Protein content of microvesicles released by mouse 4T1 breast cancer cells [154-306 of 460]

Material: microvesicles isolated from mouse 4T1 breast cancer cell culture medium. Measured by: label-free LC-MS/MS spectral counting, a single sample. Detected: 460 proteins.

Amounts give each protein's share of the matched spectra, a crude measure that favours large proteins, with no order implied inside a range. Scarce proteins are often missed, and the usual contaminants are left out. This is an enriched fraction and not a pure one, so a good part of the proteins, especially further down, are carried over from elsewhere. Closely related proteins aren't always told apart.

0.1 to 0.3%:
symbol,protein_name,annotated_in
Ano6,Anoctamin-6,cell membrane
Arf1,ADP-ribosylation factor 1,Golgi and synapse
Arhgdia,Rho GDP-dissociation inhibitor 1,cytoplasm
Arpc2,Actin-related protein 2/3 complex subunit 2,cytoplasm and cytoskeleton
Arrdc1,Arrestin domain-containing protein 1,cell membrane
Atp1b1,Sodium/potassium-transporting ATPase subunit beta-1,cell membrane and apical cell membrane
Canx,Calnexin,endoplasmic reticulum and mitochondrion
Cap1,Adenylyl cyclase-associated protein 1,cell membrane
Capza1,F-actin-capping protein subunit alpha-1,cytoplasm and cytoskeleton
Cct2,T-complex protein 1 subunit beta,cytoplasm
Cct6a,T-complex protein 1 subunit zeta,cytoplasm
Cd44,CD44 antigen,cell membrane and cell projection
Cd47,Leukocyte surface antigen CD47,cell membrane
Cdh1,Cadherin-1,cell junction and adherens junction
Cep55,Centrosomal protein of 55 kDa,cytoplasm and cytoskeleton
Chmp4b,Charged multivesicular body protein 4b,cytoplasm and cytosol
Cttn,Src substrate cortactin,cytoplasm and cytoskeleton
Cxadr,Coxsackievirus and adenovirus receptor homolog,cell membrane and basolateral cell membrane
Dstn,Destrin,
Fat1,FAT atypical cadherin 1,
Gnai3,Guanine nucleotide-binding protein G(i) subunit alpha-3,cytoplasm and cell membrane
Golga7,Golgin subfamily A member 7,Golgi
Gpd2,"Glycerol-3-phosphate dehydrogenase, mitochondrial",mitochondrion
Gsn,Gelsolin,cytoplasm and cytoskeleton
H2-D1,"H-2 class I histocompatibility antigen, D-D alpha chain",membrane
Hspa4,Heat shock 70 kDa protein 4,cytoplasm
Krt18,"Keratin, type I cytoskeletal 18",nucleus and cytoplasm
Krt8,"Keratin, type II cytoskeletal 8",cytoplasm and nucleus
Lsr,Lipolysis-stimulated lipoprotein receptor,cell membrane and cell junction
Ly75,Lymphocyte antigen 75,membrane
Marcks,Myristoylated alanine-rich C-kinase substrate,cell membrane and cytoplasm
Marcksl1,MARCKS-related protein,cytoplasm and cytoskeleton
Nherf1,Na(+)/H(+) exchange regulatory cofactor NHE-RF1,cytoplasm and apical cell membrane
Nrp2,Neuropilin-2,membrane
Pabpc4,Polyadenylate-binding protein,
Pacsin2,Protein kinase C and casein kinase substrate in neurons protein 2,cytoplasm and cytoskeleton
Pcbp2,Poly(rC)-binding protein 2,nucleus and cytoplasm
Pfn1,Profilin-1,cytoplasm and cytoskeleton
Pgam1,Phosphoglycerate mutase 1,
Phgdh,D-3-phosphoglycerate dehydrogenase,
Plec,Plectin,cytoplasm and cytoskeleton
Plscr1,Phospholipid scramblase 1,cell membrane and nucleus
Prdx6,Peroxiredoxin-6,cytoplasm and lysosome
Rab10,Ras-related protein Rab-10,cytoplasmic vesicle membrane and Golgi
Rab14,Ras-related protein Rab-14,recycling endosome and early endosome membrane
Rab2a,Ras-related protein Rab-2A,endoplasmic reticulum and melanosome
Rab5c,Ras-related protein Rab-5C,cell membrane and early endosome membrane
Ralb,Ras-related protein Ral-B,cell membrane and midbody
Rras2,Ras-related protein R-Ras2,cell membrane and Golgi
S100a11,Protein S100-A11,cytoplasm and nucleus
Septin2,Septin-2,cytoplasm and cytoskeleton
Slc1a4,Neutral amino acid transporter A,membrane and melanosome
Slc29a1,Equilibrative nucleoside transporter 1,basolateral cell membrane and apical cell membrane
Slc2a1,"Solute carrier family 2, facilitated glucose transporter member 1",cell membrane and photoreceptor inner segment
Slc7a1,High affinity cationic amino acid transporter 1,cell membrane
Tpm1,Tropomyosin alpha-1 chain,cytoplasm and cytoskeleton
Vat1,Synaptic vesicle membrane protein VAT-1 homolog,cytoplasm and mitochondrion
Vcam1,Vascular cell adhesion protein 1,cell membrane and secreted
Vdac2,Non-selective voltage-gated ion channel VDAC2,mitochondrion and membrane
Ywhag,14-3-3 protein gamma,cytoplasm and cytosol
Ywhah,14-3-3 protein eta,cytoplasm

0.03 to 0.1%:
gene_name,protein,annotated_in
Abcb1b,ATP-dependent translocase ABCB1,cell membrane and apical cell membrane
Acta1,"Actin, alpha skeletal muscle",cytoplasm and cytoskeleton
Adam10,Disintegrin and metalloproteinase domain-containing protein 10,cell membrane and Golgi
Ahcy,Adenosylhomocysteinase,cytoplasm and melanosome
Ap2b1,AP-2 complex subunit beta,cell membrane and membrane
Arpc3,Actin-related protein 2/3 complex subunit 3,cytoplasm and cytoskeleton
Arpc4,Actin-related protein 2/3 complex subunit 4,cytoplasm and cytoskeleton
Atic,Bifunctional purine biosynthesis protein ATIC,cytoplasm and cytosol
Brox,BRO1 domain-containing protein BROX,nucleus
Cab39,Calcium-binding protein 39,cytoplasm
Capg,Macrophage-capping protein,nucleus and cytoplasm
Capn5,Calpain-5,
Cct7,T-complex protein 1 subunit eta,cytoplasm
Cct8,T-complex protein 1 subunit theta,cytoplasm and cytoskeleton
Cd2ap,CD2-associated protein,cytoplasm and cytoskeleton
Cd63,CD63 antigen,cell membrane and lysosome
Cd81,CD81 antigen,cell membrane and basolateral cell membrane
Coro1c,Coronin-1C,cell membrane and cell projection
Cyrib,CYFIP-related Rac1 interactor B,membrane and mitochondrion
Dlg1,Disks large homolog 1,cell membrane and basolateral cell membrane
Dnaja1,DnaJ homolog subfamily A member 1,membrane and cytoplasm
Dock9,Dedicator of cytokinesis protein 9,endomembrane system
Eif4a1,Eukaryotic initiation factor 4A-I,cytoplasm and perinuclear region
Eif5a,Eukaryotic translation initiation factor 5A-1,cytoplasm and nucleus
Epb41l2,Band 4.1-like protein 2,cytoplasm and cytoskeleton
Fasn,Fatty acid synthase,cytoplasm and melanosome
Fdps,Farnesyl pyrophosphate synthase,cytoplasm
Flot2,Flotillin-2,cell membrane and membrane
Gjb3,Gap junction beta-3 protein,cell membrane and cell junction
Gnb2,Guanine nucleotide-binding protein G(I)/G(S)/G(T) subunit beta-2,cytoplasm and perinuclear region
Gng5,Guanine nucleotide-binding protein G(I)/G(S)/G(O) subunit gamma-5,cell membrane
Gpi,Glucose-6-phosphate isomerase,cytoplasm and secreted
Gprc5a,Retinoic acid-induced protein 3,cell membrane
H1-2,Histone H1.2,nucleus and chromosome
H3-3a,Histone H3.3,nucleus and chromosome
Hsp90b1,Endoplasmin,endoplasmic reticulum and sarcoplasmic reticulum lumen
Hspa1a,Heat shock 70 kDa protein 1A,cytoplasm and nucleus
Hspd1,"60 kDa heat shock protein, mitochondrial",mitochondrion
Ist1,IST1 homolog,cytoplasmic vesicle and cytoplasm
Itch,E3 ubiquitin-protein ligase Itchy,cell membrane and cytoplasm
Jup,Junction plakoglobin,cell junction and adherens junction
Lgals3,Galectin-3,cytoplasm and nucleus
Lmna,Prelamin-A/C,nucleus and nucleoplasm
Lrrc57,Leucine-rich repeat-containing protein 57,membrane
Mif,Macrophage migration inhibitory factor,secreted and cytoplasm
Mmp14,Matrix metalloproteinase-14,cell membrane and melanosome
Moxd1,DBH-like monooxygenase protein 1,endoplasmic reticulum
Myl6,Myosin light polypeptide 6,
Ncstn,Nicastrin,membrane and cytoplasmic vesicle membrane
Nme2,Nucleoside diphosphate kinase B,cytoplasm and cell projection
Pdcd10,Programmed cell death protein 10,cytoplasm and Golgi
Pdcd6,Programmed cell death protein 6,endoplasmic reticulum and cytoplasmic vesicle
Pdia3,Protein disulfide-isomerase A3,endoplasmic reticulum and melanosome
Pgd,"6-phosphogluconate dehydrogenase, decarboxylating",cytoplasm
Pitpnb,Phosphatidylinositol transfer protein beta isoform,Golgi and endoplasmic reticulum
Plau,Urokinase-type plasminogen activator,secreted
Plp2,Proteolipid protein 2,membrane
Plscr3,Phospholipid scramblase 3,mitochondrion and nucleus
Plxna1,Plexin-A1,cell membrane
Ppib,Peptidyl-prolyl cis-trans isomerase B,endoplasmic reticulum and melanosome
Ppp1ca,Serine/threonine-protein phosphatase PP1-alpha catalytic subunit,cytoplasm and nucleus
Psat1,Phosphoserine aminotransferase,
Ptgs2,Prostaglandin G/H synthase 2,microsome membrane and endoplasmic reticulum
Ptk7,Inactive tyrosine-protein kinase 7,membrane and cell junction
Pxdn,Peroxidasin homolog,secreted and extracellular space
Rab35,Ras-related protein Rab-35,cell membrane and membrane
Ran,GTP-binding nuclear protein Ran,nucleus and cytoplasm
RO60,RNA-binding protein Ro60,cytoplasm
Rps2,Small ribosomal subunit protein uS5,cytoplasm and nucleus
Rps3,Small ribosomal subunit protein uS3,cytoplasm and nucleus
Rtn4,Reticulon-4,endoplasmic reticulum and cell membrane
Sdc4,Syndecan-4,membrane and secreted
Slc12a2,Solute carrier family 12 member 2,basolateral cell membrane
Slc25a3,Solute carrier family 25 member 3,mitochondrion
Slc39a10,Zinc transporter ZIP10,cell membrane and apical cell membrane
Slc44a1,Choline transporter-like protein 1,cell membrane and mitochondrion
Slc44a2,Choline transporter-like protein 2,cell membrane and mitochondrion
Slc6a6,Sodium- and chloride-dependent taurine transporter,cell membrane
Src,Proto-oncogene tyrosine-protein kinase Src,cell membrane and mitochondrion
Srp14,Signal recognition particle 14 kDa protein,cytoplasm
St14,Suppressor of tumorigenicity 14 protein homolog,membrane
Stx4,Syntaxin-4,cell membrane and cell projection
Tacstd2,Tumor-associated calcium signal transducer 2,membrane
Tkt,Transketolase,
Tmem79,Transmembrane protein 79,lysosome and Golgi
Tspan14,Tetraspanin-14,cell membrane
Tspan4,Tetraspanin-4,membrane
Twf1,Twinfilin-1,cytoplasm and cytoskeleton
Uba1,Ubiquitin-like modifier-activating enzyme 1,cytoplasm and mitochondrion
Vars1,Valine--tRNA ligase,
Vps4b,Vacuolar protein sorting-associated protein 4B,late endosome membrane
Ywhab,14-3-3 protein beta/alpha,cytoplasm and melanosome